Nicotinamide hypoxanthine dinucleotide

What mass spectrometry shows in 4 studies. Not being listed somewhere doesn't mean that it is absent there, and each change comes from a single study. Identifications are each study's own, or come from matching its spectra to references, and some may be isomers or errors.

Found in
larva (Danio rerio)  1 study
HOG cells (Homo sapiens)  1 study
intestinal epithelial cells (Mus musculus)  1 study
adult female worms (Schistosoma mansoni)  1 study

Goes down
Dars2 knockout vs control, both Dars2 fl/fl mice given tamoxifen [intestinal epithelial cells from the proximal small intestine of adult Dars2 fl/fl mice]: 13× (n=8)